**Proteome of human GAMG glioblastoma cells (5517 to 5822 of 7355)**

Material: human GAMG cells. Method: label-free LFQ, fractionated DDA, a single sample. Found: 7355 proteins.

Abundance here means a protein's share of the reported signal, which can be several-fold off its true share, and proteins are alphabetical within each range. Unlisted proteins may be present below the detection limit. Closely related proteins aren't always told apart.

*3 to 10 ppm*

| Gene | Protein |
| --- | --- |
| ACSF2 | Medium-chain acyl-CoA ligase ACSF2, mitochondrial |
| ACTN4 |  |
| AGPAT2 | 1-acyl-sn-glycerol-3-phosphate acyltransferase beta |
| ALKBH4 | Alpha-ketoglutarate-dependent dioxygenase alkB homolog 4 |
| ANAPC10 | Anaphase-promoting complex subunit 10 |
| ANKRD50 | Ankyrin repeat domain-containing protein 50 |
| AQP4 | Aquaporin-4 |
| ARHGAP21 | Rho GTPase-activating protein 21 |
| ARHGEF11 | Rho guanine nucleotide exchange factor 11 |
| ARHGEF6 | Rho guanine nucleotide exchange factor 6 |
| ARID4A | AT-rich interactive domain-containing protein 4A |
| ARRB1 | Beta-arrestin-1 |
| ARRB2 | Beta-arrestin-2 |
| ARRDC1 | Arrestin domain-containing protein 1 |
| ATG13 | Autophagy-related protein 13 |
| ATL1 | Atlastin-1 |
| B2R959 | cDNA, FLJ94229, highly similar to Homo sapiens heterogeneous nuclear ribonucleoprotein L (HNRPL),mRNA |
| B4DZC6 | BBSome complex member BBS5 |
| B4GAT1 | Beta-1,4-glucuronyltransferase 1 |
| BAG1 | BAG family molecular chaperone regulator 1 |
| BAP1 | Ubiquitin carboxyl-terminal hydrolase BAP1 |
| BARGIN | Bargin |
| BAZ2A | Bromodomain adjacent to zinc finger domain protein 2A |
| BBX | HMG box transcription factor BBX |
| BCL7B | B-cell CLL/lymphoma 7 protein family member B |
| BLOC1S1 | Biogenesis of lysosome-related organelles complex 1 subunit 1 |
| BLOC1S3 | Biogenesis of lysosome-related organelles complex 1 subunit 3 |
| BLTP3B | Bridge-like lipid transfer protein family member 3B |
| BNIP3 | BCL2/adenovirus E1B 19 kDa protein-interacting protein 3 |
| BTN2A1/BTN2A2 | Butyrophilin subfamily 2 member A1 |
| C14orf119 | Uncharacterized protein C14orf119 |
| C2CD5 | C2 domain-containing protein 5 |
| C2orf76 | UPF0538 protein C2orf76 |
| C8orf82 | UPF0598 protein C8orf82 |
| CAMK4 | Calcium/calmodulin-dependent protein kinase type IV |
| CAMKK2 | Calcium/calmodulin-dependent protein kinase kinase 2 |
| CARNMT1 | Carnosine N-methyltransferase |
| CBR4 | 3-oxoacyl-[acyl-carrier-protein] reductase |
| CBX4 | E3 SUMO-protein ligase CBX4 |
| CCDC32 | Coiled-coil domain-containing protein 32 |
| CCNDBP1 | Cyclin-D1-binding protein 1 |
| CCNL2 | Cyclin-L2 |
| CD320 | CD320 antigen |
| CD99L2 | CD99 antigen-like protein 2 |
| CDC25B | M-phase inducer phosphatase 2 |
| CDKN2C | Cyclin-dependent kinase 4 inhibitor C |
| CENPC | Centromere protein C |
| CENPS | Centromere protein S |
| CENPT | Centromere protein T |
| CEP78 | Centrosomal protein of 78 kDa |
| CEP83 | Centrosomal protein of 83 kDa |
| CHPF2 | Chondroitin sulfate glucuronyltransferase |
| CHST12 | Carbohydrate sulfotransferase 12 |
| CIC | Protein capicua homolog |
| CIR1 | Corepressor interacting with RBPJ 1 |
| CLMP | CXADR-like membrane protein |
| CLP1 | Polyribonucleotide 5'-hydroxyl-kinase Clp1 |
| CLSPN | Claspin |
| COMMD6 | COMM domain-containing protein 6 |
| COMMD7 | COMM domain-containing protein 7 |
| COQ8A | Atypical kinase COQ8A, mitochondrial |
| CPTP | Ceramide-1-phosphate transfer protein |
| CRADD | Death domain-containing protein CRADD |
| CRTC2 | CREB-regulated transcription coactivator 2 |
| CSPG4 | Chondroitin sulfate proteoglycan 4 |
| CTU2 | Cytoplasmic tRNA 2-thiolation protein 2 |
| CXADR | Coxsackievirus and adenovirus receptor |
| CYB5R2 | NADH-cytochrome b5 reductase 2 |
| DDHD1 | Phospholipase DDHD1 |
| DDO | D-aspartate oxidase |
| DDX60 | Probable ATP-dependent RNA helicase DDX60 |
| DENND5A | DENN domain-containing protein 5A |
| DGUOK | Deoxyguanosine kinase, mitochondrial |
| DHRSX | Polyprenol dehydrogenase |
| DNM1 | Dynamin-1 |
| DOCK9 | Dedicator of cytokinesis 9 |
| DUSP11 | RNA/RNP complex-1-interacting phosphatase |
| DYNC2I1 | Cytoplasmic dynein 2 intermediate chain 1 |
| DYNC2I2 | Cytoplasmic dynein 2 intermediate chain 2 |
| E2F4 | Transcription factor E2F4 |
| EDEM2 | ER degradation-enhancing alpha-mannosidase-like protein 2 |
| ELP6 | Elongator complex protein 6 |
| EMC10 | ER membrane protein complex subunit 10 |
| EMC6 | ER membrane protein complex subunit 6 |
| ENGASE | Cytosolic endo-beta-N-acetylglucosaminidase |
| EPDR1 | Mammalian ependymin-related protein 1 |
| ERBB2 | Receptor tyrosine-protein kinase erbB-2 |
| ERICH1 | Glutamate-rich protein 1 |
| ERVK3-1 | Endogenous retrovirus group K3 member 1 |
| FAM171A1 | Protein FAM171A1 |
| FAM20B | Glycosaminoglycan xylosylkinase |
| FAM3A | Protein FAM3A |
| FAM8A1 | Protein FAM8A1 |
| FAM98C | Protein FAM98C |
| FARP2 | FERM, ARHGEF and pleckstrin domain-containing protein 2 |
| FBXL20 | F-box/LRR-repeat protein 20 |
| FBXO2 | F-box only protein 2 |
| FBXO4 | F-box only protein 4 |
| FCF1 | rRNA-processing protein FCF1 homolog |
| FEM1B | Protein fem-1 homolog B |
| FER | Tyrosine-protein kinase Fer |
| FGFR1OP2 | FGFR1 oncogene partner 2 |
| FKRP | Ribitol 5-phosphate transferase FKRP |
| FOXC2 | Forkhead box protein C2 |
| FOXJ3 | Forkhead box protein J3 |
| FPGS | Folylpolyglutamate synthase, mitochondrial |
| FPGT | Fucose-1-phosphate guanylyltransferase |
| FSD1 | Fibronectin type III and SPRY domain-containing protein 1 |
| GABARAPL2 | Gamma-aminobutyric acid receptor-associated protein-like 2 |
| GABPB1 | GA-binding protein subunit beta-1 |
| GALNT10 | Polypeptide N-acetylgalactosaminyltransferase 10 |
| GAS2L1 | GAS2-like protein 1 |
| GEMIN2 | Gem-associated protein 2 |
| GGA2 | ADP-ribosylation factor-binding protein GGA2 |
| GHDC | GH3 domain-containing protein |
| GINM1 | Glycoprotein integral membrane protein 1 |
| GLA | Alpha-galactosidase A |
| GMEB2 | Glucocorticoid modulatory element-binding protein 2 |
| GRAMD1A | Protein Aster-A |
| GUSB | Beta-glucuronidase |
| HAUS2 | HAUS augmin-like complex subunit 2 |
| HFE | Hereditary hemochromatosis protein |
| HPS5 | BLOC-2 complex member HPS5 |
| HSCB | Iron-sulfur cluster co-chaperone protein HscB |
| ICMT | Protein-S-isoprenylcysteine O-methyltransferase |
| ID1 | DNA-binding protein inhibitor ID-1 |
| IFIT2 | Interferon-induced protein with tetratricopeptide repeats 2 |
| ILRUN | Protein ILRUN |
| INO80C | INO80 complex subunit C |
| INPP5A | Inositol polyphosphate-5-phosphatase A |
| INTS12 | Integrator complex subunit 12 |
| IP6K1 | Inositol hexakisphosphate kinase 1 |
| ITM2C | Integral membrane protein 2C |
| ITPKA | Inositol-trisphosphate 3-kinase A |
| KBTBD2 | Kelch repeat and BTB domain-containing protein 2 |
| KCTD2 | BTB/POZ domain-containing protein KCTD2 |
| KCTD4 | BTB/POZ domain-containing protein KCTD4 |
| KEAP1 | Kelch-like ECH-associated protein 1 |
| KIF18B | Kinesin-like protein KIF18B |
| KLHL42 | Kelch-like protein 42 |
| KLHL7 | Kelch-like protein 7 |
| LIAS | Lipoyl synthase, mitochondrial |
| LIPA | Lysosomal acid lipase/cholesteryl ester hydrolase |
| LMBRD2 | G-protein coupled receptor-associated protein LMBRD2 |
| LMTK2 | Serine/threonine-protein kinase LMTK2 |
| LONP2 | Lon protease homolog 2, peroxisomal |
| LPCAT4 | Lysophospholipid acyltransferase LPCAT4 |
| MACO1 | Macoilin |
| MAPKAP1 | Target of rapamycin complex 2 subunit MAPKAP1 |
| MAU2 | MAU2 chromatid cohesion factor homolog |
| METTL2B | tRNA N(3)-cytidine methyltransferase METTL2B |
| MGAT4B | Alpha-1,3-mannosyl-glycoprotein 4-beta-N-acetylglucosaminyltransferase B |
| MOSPD1 | Motile sperm domain-containing protein 1 |
| MPLKIP | M-phase-specific PLK1-interacting protein |
| MRGBP | MRG/MORF4L-binding protein |
| MRM1 | rRNA methyltransferase 1, mitochondrial |
| MT-ND4 | NADH-ubiquinone oxidoreductase chain 4 |
| MTIF3 | Translation initiation factor IF-3, mitochondrial |
| MYH16 | Putative uncharacterized protein MYH16 |
| NAA16 | N-alpha-acetyltransferase 16, NatA auxiliary subunit |
| NAA38 | N-alpha-acetyltransferase 38, NatC auxiliary subunit |
| NANP | N-acylneuraminate-9-phosphatase |
| NAT1 | Arylamine N-acetyltransferase 1 |
| NECTIN1 | Nectin-1 |
| NFKBIE | NF-kappa-B inhibitor epsilon |
| NFX1 | Transcriptional repressor NF-X1 |
| NPR2 | Atrial natriuretic peptide receptor 2 |
| NPTX1 | Neuronal pentraxin-1 |
| NR2C2 | Nuclear receptor subfamily 2 group C member 2 |
| NR2F2 | COUP transcription factor 2 |
| NSMCE4A | Non-structural maintenance of chromosomes element 4 homolog A |
| NUBPL | Iron-sulfur cluster transfer protein NUBPL |
| NUDT3 | Diphosphoinositol polyphosphate phosphohydrolase 1 |
| OFD1 | Centriole and centriolar satellite protein OFD1 |
| OMA1 | Metalloendopeptidase OMA1, mitochondrial |
| ORC1 | Origin recognition complex subunit 1 |
| OTUD5 | OTU domain-containing protein 5 |
| PAGE2/PAGE2B | P antigen family member 2 |
| PAGR1 | PAXIP1-associated glutamate-rich protein 1 |
| PAN3 | PAB-dependent poly(A)-specific ribonuclease subunit PAN3 |
| PANK3 | Pantothenate kinase 3 |
| PARVB | Beta-parvin |
| PASK | PAS domain-containing serine/threonine-protein kinase |
| PCCB | Propionyl-CoA carboxylase beta chain, mitochondrial |
| PDF | Peptide deformylase, mitochondrial |
| PEX1 | Peroxisomal ATPase PEX1 |
| PHC3 | Polyhomeotic-like protein 3 |
| PIGO | GPI ethanolamine phosphate transferase 3, catalytic subunit |
| PISD | Phosphatidylserine decarboxylase proenzyme, mitochondrial |
| pk | Protein kinase |
| PKIG | cAMP-dependent protein kinase inhibitor gamma |
| PKMYT1 | Membrane-associated tyrosine- and threonine-specific cdc2-inhibitory kinase |
| PLAAT3 | Phospholipase A and acyltransferase 3 |
| PLEKHA2 | Pleckstrin homology domain-containing family A member 2 |
| PLPP1 | Phospholipid phosphatase 1 |
| PLPP3 | Phospholipid phosphatase 3 |
| PNMA1 | Paraneoplastic antigen Ma1 |
| POLB | DNA polymerase beta |
| POMGNT1 | Protein O-linked-mannose beta-1,2-N-acetylglucosaminyltransferase 1 |
| POP4 | Ribonuclease P protein subunit p29 |
| PPCDC | Phosphopantothenoylcysteine decarboxylase |
| PPP1R37 | Protein phosphatase 1 regulatory subunit 37 |
| PPP1R9A | Neurabin-1 |
| PPP3R1 | Calcineurin subunit B type 1 |
| PRDM10 | PR domain zinc finger protein 10 |
| PRKAA2 | 5'-AMP-activated protein kinase catalytic subunit alpha-2 |
| PRKD2 | Serine/threonine-protein kinase D2 |
| PRKRIP1 | PRKR-interacting protein 1 |
| PRXL2B | Prostamide/prostaglandin F synthase |
| PXMP4 | Peroxisomal membrane protein 4 |
| Q8IUI2 | MAZ protein |
| RAB11A | Ras-related protein Rab-11A |
| RAB28 | Ras-related protein Rab-28 |
| RAB34 | Ras-related protein Rab-34 |
| RAD51C | DNA repair protein RAD51 homolog 3 |
| RAD54L2 | Helicase ARIP4 |
| RAI1 | Retinoic acid-induced protein 1 |
| RASA2 | Ras GTPase-activating protein 2 |
| RBIS | Ribosomal biogenesis factor |
| RHOBTB3 | Rho-related BTB domain-containing protein 3 |
| RHOC | Rho-related GTP-binding protein RhoC |
| RMND1 | Required for meiotic nuclear division protein 1 homolog |
| RMND5A | E3 ubiquitin-protein transferase RMND5A |
| RNF34 | E3 ubiquitin-protein ligase RNF34 |
| RNPC3 | RNA-binding region-containing protein 3 |
| RSPRY1 | RING finger and SPRY domain-containing protein 1 |
| RTN4IP1 | NAD(P)H oxidoreductase RTN4IP1, mitochondrial |
| RXRA | Retinoic acid receptor RXR-alpha |
| SAP30 | Histone deacetylase complex subunit SAP30 |
| SAPCD2 | Suppressor APC domain-containing protein 2 |
| SBF2 | Myotubularin-related protein 13 |
| SCFD2 | Sec1 family domain-containing protein 2 |
| SDHAF4 | Succinate dehydrogenase assembly factor 4, mitochondrial |
| SELENOK | Selenoprotein K |
| SEMA4B | Semaphorin-4B |
| SFT2D2 | Vesicle transport protein SFT2B |
| SFXN4 | Sideroflexin-4 |
| SIRT3 | NAD-dependent protein deacetylase sirtuin-3, mitochondrial |
| SLC25A32 | Solute carrier family 25 member 32 |
| SLC35A2 | UDP-galactose translocator |
| SMIM7 | Small integral membrane protein 7 |
| SNX11 | Sorting nexin-11 |
| SORL1 | Sortilin-related receptor |
| SOX13 | Transcription factor SOX-13 |
| SP1 | Transcription factor Sp1 |
| SPPL2A | Signal peptide peptidase-like 2A |
| SS18 | Protein SSXT |
| SSH1 | Protein phosphatase Slingshot homolog 1 |
| STEAP2 | Metalloreductase STEAP2 |
| STK25 | Serine/threonine-protein kinase 25 |
| STX1A | Syntaxin-1A |
| STX6 | Syntaxin-6 |
| SUDS3 | Sin3 histone deacetylase corepressor complex component SDS3 |
| TAMM41 | Phosphatidate cytidylyltransferase, mitochondrial |
| TANK | TRAF family member-associated NF-kappa-B activator |
| TASOR2 | Protein TASOR 2 |
| TBC1D2B | TBC1 domain family member 2B |
| TCF12 | Transcription factor 12 |
| TDRKH | Tudor and KH domain-containing protein |
| TENT4B | Terminal nucleotidyltransferase 4B |
| TFAP2C | Transcription factor AP-2 gamma |
| TFDP1 | Transcription factor Dp-1 |
| THAP12 | 52 kDa repressor of the inhibitor of the protein kinase |
| TLCD3A | TLC domain-containing protein 3A |
| TLE4 | Transducin-like enhancer protein 4 |
| TMEM161A | Transmembrane protein 161A |
| TMEM237 | Transmembrane protein 237 |
| TMEM259 | Membralin |
| TMEM9B | Transmembrane protein 9B |
| TOM1L1 | TOM1-like protein 1 |
| TOPBP1 | DNA topoisomerase 2-binding protein 1 |
| TOX2 | TOX high mobility group box family member 2 |
| TPRG1L | Tumor protein p63-regulated gene 1-like protein |
| TRAPPC10 | Trafficking protein particle complex subunit 10 |
| TRAPPC2/TRAPPC2B | Trafficking protein particle complex subunit 2 |
| TRAPPC9 | Trafficking protein particle complex subunit 9 |
| TSPAN3 | Tetraspanin-3 |
| TSPAN6 | Tetraspanin-6 |
| TSR3 | 18S rRNA aminocarboxypropyltransferase |
| TVP23B/TVP23C | Golgi apparatus membrane protein TVP23 homolog B |
| UBE2E3 | Ubiquitin-conjugating enzyme E2 E3 |
| UBIAD1 | UbiA prenyltransferase domain-containing protein 1 |
| UCK1 | Uridine-cytidine kinase 1 |
| USF1 | Upstream stimulatory factor 1 |
| USP33 | Ubiquitin carboxyl-terminal hydrolase 33 |
| USP40 | Ubiquitin carboxyl-terminal hydrolase 40 |
| VAMP8 | Vesicle-associated membrane protein 8 |
| VPS8 | Vacuolar protein sorting-associated protein 8 homolog |
| VWA8 | von Willebrand factor A domain-containing protein 8 |
| VWDE | von Willebrand factor D and EGF domain-containing protein |
| WBP4 | WW domain-binding protein 4 |
| WLS | Protein wntless homolog |
| XPA | DNA repair protein complementing XP-A cells |
| YAE1 | Protein YAE1 homolog |
| YEATS2 | YEATS domain-containing protein 2 |
| ZBTB7A | Zinc finger and BTB domain-containing protein 7A |
| ZCCHC9 | Zinc finger CCHC domain-containing protein 9 |
| ZEB1 | Zinc finger E-box-binding homeobox 1 |
| ZER1 | Protein zer-1 homolog |
| ZFHX4 | Zinc finger homeobox protein 4 |
| ZNF24 | Zinc finger protein 24 |
| ZNF385A | Zinc finger protein 385A |
| ZNF592 | Zinc finger protein 592 |
| ZNF609 | Zinc finger protein 609 |
| ZNF787 | Zinc finger protein 787 |
| ZSCAN18 | Zinc finger and SCAN domain-containing protein 18 |